== Myoneurin (MYNN), Homo sapiens [Q9NPC7] ==

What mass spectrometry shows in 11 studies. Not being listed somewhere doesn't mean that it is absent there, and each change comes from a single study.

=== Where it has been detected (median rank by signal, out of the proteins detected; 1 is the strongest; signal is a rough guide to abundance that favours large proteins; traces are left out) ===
HCT116 cells; #7200 of 11000 (1 study)

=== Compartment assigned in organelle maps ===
high-density nucleosol, including ribosome; HCC827 cells, MCF7 cells, NCI-H322 cells, U251 cells
nucleus; NCI-H1568 cells, NCI-H1975 cells, NCI-H2009 cells, NCI-H727 cells

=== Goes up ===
MG132 vs DMSO in complete medium, in human HEK293T cells: 1.9× (n=4)
MG132 vs DMSO in cysteine-free medium, in human HEK293T cells: 2.1× (n=4)
elesclomol with CuCl2 vs vehicle (DMSO), in human HT-1080 fibrosarcoma cells: 1.4× (n=3)
squamous cell carcinoma vs adenocarcinoma, in early-stage non-small cell lung cancer tumours: 1.4× (n=32)

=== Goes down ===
replicative senescence vs proliferative, both treated with 8 uM Bortezomib for 4 h, in human IMR90 lung fibroblasts: 1.8× (n=4)
palbociclib (24 h) vs DMSO, in human MM.1S multiple myeloma cells: 1.5× (n=2)

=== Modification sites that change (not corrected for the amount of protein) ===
K346 acetylation (Q9NPC7): MS-275 (3 µM, 24 h) vs untreated, in human HAP1 cells: 2.3× higher (n=3)
S531 phosphorylation (Q9NPC7): cisplatin for 24 h vs untreated, V5-CT45 cells, in human OVCAR5 ovarian cancer cells: 1.9× higher (n=4)
S531 and/or T537 phosphorylation (Q9NPC7): copanlisib (24 h) vs vehicle control (24 h), in human pancreatic ductal adenocarcinoma cells: 2.1× lower (n=3)
S531 and/or T537 phosphorylation (Q9NPC7): copanlisib plus subasumstat (24 h) vs vehicle control (24 h), in human pancreatic ductal adenocarcinoma cells: 2× lower (n=3)